Title: Oryza sativa Dynamin like protein 2a (B1793G04.8-1)

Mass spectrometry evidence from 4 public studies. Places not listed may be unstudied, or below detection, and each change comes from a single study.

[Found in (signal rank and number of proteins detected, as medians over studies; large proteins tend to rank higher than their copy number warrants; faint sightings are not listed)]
- leaf — rank 1600 of 7800 (3 studies, 1100 to 5600)
- seed — rank 1500 of 6000 (1 study)
- seedling — rank 1300 of 4200 (1 study)